== Head lipids in Drosophila melanogaster expressing human alpha-synuclein in neurons ==

Human alpha-synuclein, the protein that aggregates in Parkinson's disease, was expressed in fly neurons. Lipids from whole adult heads of these flies were compared with those of control flies.

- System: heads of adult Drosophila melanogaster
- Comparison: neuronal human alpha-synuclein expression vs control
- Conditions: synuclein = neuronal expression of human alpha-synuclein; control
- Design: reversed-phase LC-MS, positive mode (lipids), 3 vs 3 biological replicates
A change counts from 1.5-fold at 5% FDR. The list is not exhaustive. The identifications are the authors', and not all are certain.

Of 138 compounds compared, 3 were higher and 3 lower in “synuclein” than in “control”.

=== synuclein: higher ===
Compound	Fold change	Same direction in
TG 56:4	1.8x	3/3
TG 52:3	1.5x	3/3
TG 52:2	1.5x	3/3

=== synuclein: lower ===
Compound	Fold change	Same direction in
PC P-36:2 or PC O-36:3	2.2x	3/3
CE 18:2	1.8x	3/3
CE 18:1	1.8x	3/3

Several long-chain triglycerides increase, while cholesteryl esters CE 18:1 and CE 18:2 and an ether-linked phosphatidylcholine decrease. Flies obtain sterols only from their diet, and head triglycerides come largely from fat body.